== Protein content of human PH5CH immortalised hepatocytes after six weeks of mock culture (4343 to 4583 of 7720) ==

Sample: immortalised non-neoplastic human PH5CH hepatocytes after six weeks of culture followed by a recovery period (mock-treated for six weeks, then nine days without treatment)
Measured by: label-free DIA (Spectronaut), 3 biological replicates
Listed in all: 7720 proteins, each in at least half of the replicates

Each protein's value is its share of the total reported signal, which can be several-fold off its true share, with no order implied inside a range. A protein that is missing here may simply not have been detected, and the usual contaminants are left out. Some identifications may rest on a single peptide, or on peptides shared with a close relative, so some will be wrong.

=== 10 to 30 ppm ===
ATP-binding cassette sub-family C member 4 (ABCC4) [O15439]; Palmitoyl-protein thioesterase ABHD10, mitochondrial (ABHD10) [Q9NUJ1]; Peroxisomal acyl-coenzyme A oxidase 3 (ACOX3) [O15254]; Long-chain-fatty-acid--CoA ligase 1 (ACSL1) [P33121]; Adhesion G protein-coupled receptor E5 (ADGRE5) [P48960]; Aryl hydrocarbon receptor (AHR) [P35869]; A-kinase anchor protein 10, mitochondrial (AKAP10) [O43572]; A-kinase anchor protein 11 (AKAP11) [Q9UKA4]; Methylmalonate-semialdehyde/malonate-semialdehyde dehydrogenase [acylating], mitochondrial (ALDH6A1) [Q02252]; Ankyrin-2 (ANK2) [Q01484]; Serine/threonine-protein phosphatase 6 regulatory ankyrin repeat subunit A (ANKRD28) [O15084]; Ankyrin repeat domain-containing protein 46 (ANKRD46) [Q86W74]; Annexin A8 (ANXA8) [P13928].
AP-3 complex subunit delta-1 (AP3D1) [O14617]; Rho guanine nucleotide exchange factor 10 (ARHGEF10) [O15013]; ATPase family AAA domain-containing protein 2B (ATAD2B) [Q9ULI0]; Arginyl-tRNA--protein transferase 1 (ATE1) [O95260]; Cyclic AMP-dependent transcription factor ATF-1 (ATF1) [P18846]; ATPase inhibitor, mitochondrial (ATP5IF1) [Q9UII2]; BCAS3 microtubule associated cell migration factor (BCAS3) [Q9H6U6]; Mitochondrial chaperone BCS1 (BCS1L) [Q9Y276]; Biogenesis of lysosome-related organelles complex 1 subunit 2 (BLOC1S2) [Q6QNY1]; Biogenesis of lysosome-related organelles complex 1 subunit 5 (BLOC1S5) [Q8TDH9]; Flavin reductase (NADPH) (BLVRB) [P30043]; BRI3-binding protein (BRI3BP) [Q8WY22]; Carbonic anhydrase 13 (CA13) [Q8N1Q1].
Cell adhesion molecule 4 (CADM4) [Q8NFZ8]; Calcium-binding and coiled-coil domain-containing protein 1 (CALCOCO1) [Q9P1Z2]; Calcium/calmodulin-dependent protein kinase type IV (CAMK4) [Q16566]; Calmodulin-regulated spectrin-associated protein 2 (CAMSAP2) [Q08AD1]; Catalase (CAT) [P04040]; Caveolae-associated protein 2 (CAVIN2) [O95810]; Coiled-coil domain-containing protein 117 (CCDC117) [Q8IWD4]; Cell division cycle 7-related protein kinase (CDC7) [O00311]; CUB domain-containing protein 1 (CDCP1) [Q9H5V8]; Centrosomal protein of 41 kDa (CEP41) [Q9BYV8]; Centrosomal protein 43 (CEP43) [O95684]; Ceramide transfer protein (CERT1) [Q9Y5P4]; Charged multivesicular body protein 6 (CHMP6) [Q96FZ7].
Inhibitor of nuclear factor kappa-B kinase subunit alpha (CHUK) [O15111]; CDGSH iron-sulfur domain-containing protein 3, mitochondrial (CISD3) [P0C7P0]; Cyclin-dependent kinases regulatory subunit 1 (CKS1B) [P61024]; Tetranectin (CLEC3B) [P05452]; Calmegin (CLGN) [O14967]; Bis(monoacylglycero)phosphate synthase CLN5 (CLN5) [O75503]; Metal transporter CNNM3 (CNNM3) [Q8NE01]; COMM domain-containing protein 6 (COMMD6) [Q7Z4G1]; COP9 signalosome complex subunit 7b (COPS7B) [Q9H9Q2]; Cytochrome c oxidase assembly protein COX19 (COX19) [Q49B96]; Protein cereblon (CRBN) [Q96SW2]; CTP synthase 2 (CTPS2) [Q9NRF8]; Protein CASP (CUX1) [Q13948].
Uncharacterized protein CXorf38 (CXorf38) [Q8TB03]; Death domain-associated protein 6 (DAXX) [Q9UER7]; DNA damage-binding protein 2 (DDB2) [Q92466]; Sphingolipid delta(4)-desaturase DES1 (DEGS1) [O15121]; 7-dehydrocholesterol reductase (DHCR7) [Q9UBM7]; 5-hydroxymethyl-dUMP N-hydrolase (DNPH1) [O43598]; Dedicator of cytokinesis protein 10 (DOCK10) [Q96BY6]; Dynein light chain 2, cytoplasmic (DYNLL2) [Q96FJ2]; Polycomb protein EED (EED) [O75530]; EH domain-binding protein 1-like protein 1 (EHBP1L1) [Q8N3D4]; Histone-lysine N-methyltransferase EHMT1 (EHMT1) [Q9H9B1]; RNA polymerase II elongation factor ELL (ELL) [P55199]; Engulfment and cell motility protein 2 (ELMO2) [Q96JJ3].
Very long chain fatty acid elongase 5 (ELOVL5) [Q9NYP7]; ER membrane protein complex subunit 3 (EMC3) [Q9P0I2]; Alpha-endosulfine (ENSA) [O43768]; Histone acetyltransferase p300 (EP300) [Q09472]; Endoplasmic reticulum aminopeptidase 2 (ERAP2) [Q6P179]; General transcription and DNA repair factor IIH helicase/translocase subunit XPB (ERCC3) [P19447]; Coagulation factor X (F10) [P00742]; Protein FAM210A (FAM210A) [Q96ND0]; Filamin-binding LIM protein 1 (FBLIM1) [Q8WUP2]; N-acetylgalactosamine kinase (GALK2) [Q01415]; Growth/differentiation factor 15 (GDF15) [Q99988]; Glucose-induced degradation protein 8 homolog (GID8) [Q9NWU2]; Glomulin (GLMN) [Q92990].
Guanine nucleotide-binding protein subunit beta-like protein 1 (GNB1L) [Q9BYB4]; Golgin subfamily A member 5 (GOLGA5) [Q8TBA6]; Golgi-associated PDZ and coiled-coil motif-containing protein (GOPC) [Q9HD26]; Glycerol-3-phosphate acyltransferase 4 (GPAT4) [Q86UL3]; Protein GPR107 (GPR107) [Q5VW38]; Glutathione peroxidase 1 (GPX1) [P07203]; Gremlin-1 (GREM1) [O60565]; General transcription factor IIH subunit 3 (GTF2H3) [Q13889]; 5-taurinomethyluridine-[tRNA] synthase subunit GTPB3, mitochondrial (GTPBP3) [Q969Y2]; HAUS augmin-like complex subunit 8 (HAUS8) [Q9BT25]; HEAT repeat-containing protein 6 (HEATR6) [Q6AI08]; Hepatocyte growth factor activator serine protease (HGFAC) [Q04756]; High mobility group protein 20A (HMG20A) [Q9NP66].
Heterogeneous nuclear ribonucleoprotein L-like (HNRNPLL) [Q8WVV9]; Protein Hook homolog 2 (HOOK2) [Q96ED9]; Huntingtin (HTT) [P42858]; Intraflagellar transport protein 172 homolog (IFT172) [Q9UG01]; Intersectin-1 (ITSN1) [Q15811]; Intersectin-2 (ITSN2) [Q9NZM3]; Junction plakoglobin (JUP) [P14923]; Kelch repeat and BTB domain-containing protein 2 (KBTBD2) [Q8IY47]; BTB/POZ domain-containing protein KCTD15 (KCTD15) [Q96SI1]; Lysine-specific histone demethylase 1A (KDM1A) [O60341]; Lysine-specific demethylase 5B (KDM5B) [Q9UGL1]; Uncharacterized protein KIAA0930 (KIAA0930) [Q6ICG6]; Krueppel-like factor 16 (KLF16) [Q9BXK1].
Kelch domain-containing protein 4 (KLHDC4) [Q8TBB5]; Leukocyte receptor cluster member 1 (LENG1) [Q96BZ8]; Legumain (LGMN) [Q99538]; Leucine-rich repeat and calponin homology domain-containing protein 4 (LRCH4) [O75427]; Dual specificity mitogen-activated protein kinase kinase 4 (MAP2K4) [P45985]; Methionine--tRNA ligase, mitochondrial (MARS2) [Q96GW9]; Nucleotidyltransferase MB21D2 (MB21D2) [Q8IYB1]; Protein MCM10 homolog (MCM10) [Q7L590]; Mediator of RNA polymerase II transcription subunit 18 (MED18) [Q9BUE0]; Hepatocyte growth factor receptor (MET) [P08581]; Protein-L-histidine N-pros-methyltransferase (METTL9) [Q9H1A3]; Mitotic interactor and substrate of PLK1 (MISP) [Q8IVT2]; Matrix metalloproteinase-15 (MMP15) [P51511].
CDK-activating kinase assembly factor MAT1 (MNAT1) [P51948]; Adenylyltransferase and sulfurtransferase MOCS3 (MOCS3) [O95396]; ATPase MORC2 (MORC2) [Q9Y6X9]; U3 small nucleolar ribonucleoprotein protein MPP10 (MPHOSPH10) [O00566]; Methionine-R-sulfoxide reductase B3 (MSRB3) [Q8IXL7]; E3 ubiquitin-protein ligase MYCBP2 (MYCBP2) [O75592]; Myeloid differentiation primary response protein MyD88 (MYD88) [Q99836]; Myosin light chain kinase, smooth muscle (MYLK) [Q15746]; Unconventional myosin-VI (MYO6) [Q9UM54]; Mitotic-spindle organizing protein 2B (MZT2B) [Q6NZ67]; NGFI-A-binding protein 2 (NAB2) [Q15742]; Alpha-N-acetylgalactosaminidase (NAGA) [P17050]; Arylamine N-acetyltransferase 1 (NAT1) [P18440].
Nuclear receptor corepressor 1 (NCOR1) [O75376]; Protein NDRG2 (NDRG2) [Q9UN36]; Acyl carrier protein, mitochondrial (NDUFAB1) [O14561]; Complex I intermediate-associated protein 30, mitochondrial (NDUFAF1) [Q9Y375]; NADH dehydrogenase [ubiquinone] 1 beta subcomplex subunit 6 (NDUFB6) [O95139]; NADH dehydrogenase [ubiquinone] iron-sulfur protein 6, mitochondrial (NDUFS6) [O75380]; Neurofibromin (NF1) [P21359]; NF-kappa-B inhibitor epsilon (NFKBIE) [O00221]; Deaminated glutathione amidase (NIT1) [Q86X76]; Nucleolar MIF4G domain-containing protein 1 (NOM1) [Q5C9Z4]; Neurogenic locus notch homolog protein 2 (NOTCH2) [Q04721]; Non-structural maintenance of chromosomes element 3 homolog (NSMCE3) [Q96MG7]; 5'-nucleotidase domain-containing protein 1 (NT5DC1) [Q5TFE4].
5'-nucleotidase domain-containing protein 3 (NT5DC3) [Q86UY8]; Endonuclease III-like protein 1 (NTHL1) [P78549]; Netrin-4 (NTN4) [Q9HB63]; Succinyl-CoA:3-ketoacid coenzyme A transferase 1, mitochondrial (OXCT1) [P55809]; 4'-phosphopantetheine phosphatase (PANK4) [Q9NVE7]; Presenilin-associated rhomboid-like protein, mitochondrial (PARL) [Q9H300]; Protein mono-ADP-ribosyltransferase PARP14 (PARP14) [Q460N5]; All trans-polyprenyl-diphosphate synthase PDSS1 (PDSS1) [Q5T2R2]; Peroxisomal targeting signal 1 receptor (PEX5) [P50542]; Geranylgeranyl transferase type-1 subunit beta (PGGT1B) [P53609]; Phosphatidylinositol 3-kinase regulatory subunit alpha (PIK3R1) [P27986]; Protein PIMREG (PIMREG) [Q9BSJ6]; PIN2/TERF1-interacting telomerase inhibitor 1 (PINX1) [Q96BK5].
Phosphatidylinositol 5-phosphate 4-kinase type-2 alpha (PIP4K2A) [P48426]; Pleckstrin homology domain-containing family O member 2 (PLEKHO2) [Q8TD55]; Arginine/serine-rich protein PNISR (PNISR) [Q8TF01]; GDP-fucose protein O-fucosyltransferase 1 (POFUT1) [Q9H488]; Serum paraoxonase/lactonase 3 (PON3) [Q15166]; Liprin-beta-2 (PPFIBP2) [Q8ND30]; Proline-rich protein 14 (PRR14) [Q9BWN1]; Prostaglandin reductase 1 (PTGR1) [Q14914]; Inactive tyrosine-protein kinase 7 (PTK7) [Q13308]; Receptor-type tyrosine-protein phosphatase alpha (PTPRA) [P18433]; Receptor-type tyrosine-protein phosphatase mu (PTPRM) [P28827]; Securin (PTTG1/PTTG2) [O95997]; Pumilio homolog 2 (PUM2) [Q8TB72].
Ras GTPase-activating protein nGAP (RASAL2) [Q9UJF2]; RanBP-type and C3HC4-type zinc finger-containing protein 1 (RBCK1) [Q9BYM8]; RNA-binding protein 33 (RBM33) [Q96EV2]; Protein RER1 (RER1) [O15258]; Rho-related GTP-binding protein RhoB (RHOB) [P62745]; Chaperone Ric-8B (RIC8B) [Q9NVN3]; E3 ubiquitin-protein ligase RNF34 (RNF34) [Q969K3]; Remodeling and spacing factor 1 (RSF1) [Q96T23]; Retrotransposon Gag-like protein 8C (RTL8C) [A6ZKI3]; Retinoid-inducible serine carboxypeptidase (SCPEP1) [Q9HB40]; SET domain-containing protein 4 (SETD4) [Q9NVD3]; Splicing factor 3B subunit 5 (SF3B5) [Q9BWJ5]; N-sulphoglucosamine sulphohydrolase (SGSH) [P51688].
E3 ubiquitin-protein ligase SH3RF1 (SH3RF1) [Q7Z6J0]; Sigma non-opioid intracellular receptor 1 (SIGMAR1) [Q99720]; Tyrosine-protein phosphatase non-receptor type substrate 1 (SIRPA) [P78324]; Mitochondrial carnitine/acylcarnitine carrier protein (SLC25A20) [O43772]; Solute carrier family 26 member 6 (SLC26A6) [Q9BXS9]; Acetyl-coenzyme A transporter 1 (SLC33A1) [O00400]; Solute carrier family 35 member E1 (SLC35E1) [Q96K37]; Sodium-coupled neutral amino acid symporter 1 (SLC38A1) [Q9H2H9]; Schlafen family member 11 (SLFN11) [Q7Z7L1]; Mothers against decapentaplegic homolog 5 (SMAD5) [Q99717]; Structural maintenance of chromosomes protein 5 (SMC5) [Q8IY18]; Spartin (SPART) [Q8N0X7]; STARD3 N-terminal-like protein (STARD3NL) [O95772].
Inactive C-alpha-formylglycine-generating enzyme 2 (SUMF2) [Q8NBJ7]; SUN domain-containing protein 1 (SUN1) [O94901]; Sulfite oxidase, mitochondrial (SUOX) [P51687]; Transcriptional adapter 2-beta (TADA2B) [Q86TJ2]; TBC1 domain family member 10B (TBC1D10B) [Q4KMP7]; TBC1 domain family member 17 (TBC1D17) [Q9HA65]; V-type proton ATPase 116 kDa subunit a 3 (TCIRG1) [Q13488]; Tubulin epsilon and delta complex protein 1 (TEDC1) [Q86SX3]; Alpha-globin transcription factor CP2 (TFCP2) [Q12800]; tRNA (32-2'-O)-methyltransferase regulator THADA (THADA) [Q6YHU6]; Metalloproteinase inhibitor 3 (TIMP3) [P35625]; Transducin-like enhancer protein 3 (TLE3) [Q04726]; Transmembrane 9 superfamily member 1 (TM9SF1) [O15321].
Protein TMED8 (TMED8) [Q6PL24]; Transmembrane protein 119 (TMEM119) [Q4V9L6]; Complex I assembly factor TMEM126B, mitochondrial (TMEM126B) [Q8IUX1]; Transmembrane and ubiquitin-like domain-containing protein 1 (TMUB1) [Q9BVT8]; TraB domain-containing protein (TRABD) [Q9H4I3]; E3 ubiquitin-protein ligase TRIM47 (TRIM47) [Q96LD4]; E3 ubiquitin-protein ligase TRIM65 (TRIM65) [Q6PJ69]; Tuftelin (TUFT1) [Q9NNX1]; tRNA wybutosine-synthesizing protein 5 (TYW5) [A2RUC4]; Ubiquitin-conjugating enzyme E2 E1 (UBE2E1) [P51965]; Ubiquitin-conjugating enzyme E2 G2 (UBE2G2) [P60604]; E3 ubiquitin-protein ligase UBR3 (UBR3) [Q6ZT12]; E3 ubiquitin-protein ligase UHRF2 (UHRF2) [Q96PU4].
Ubiquitin carboxyl-terminal hydrolase 16 (USP16) [Q9Y5T5]; Protein UXT (UXT) [Q9UBK9]; von Hippel-Lindau disease tumor suppressor (VHL) [P40337]; Vacuolar protein sorting-associated protein 28 homolog (VPS28) [Q9UK41]; VPS35 endosomal protein-sorting factor-like (VPS35L) [Q7Z3J2]; Vam6/Vps39-like protein (VPS39) [Q96JC1]; Vacuolar protein sorting-associated protein 51 homolog (VPS51) [Q9UID3]; NEDD4-like E3 ubiquitin-protein ligase WWP2 (WWP2) [O00308]; YEATS domain-containing protein 2 (YEATS2) [Q9ULM3]; Protein YIF1A (YIF1A) [O95070]; Protein YIPF6 (YIPF6) [Q96EC8]; Zinc finger CCCH-type antiviral protein 1-like (ZC3HAV1L) [Q96H79]; AN1-type zinc finger protein 1 (ZFAND1) [Q8TCF1].
Zinc finger MYM-type protein 3 (ZMYM3) [Q14202]; Zinc finger protein 24 (ZNF24) [P17028]; Zinc finger protein 281 (ZNF281) [Q9Y2X9]; Zinc finger protein 346 (ZNF346) [Q9UL40]; Zinc finger protein 687 (ZNF687) [Q8N1G0]; Zinc finger protein 768 (ZNF768) [Q9H5H4]; Zinc finger and SCAN domain-containing protein 26 (ZSCAN26) [Q16670].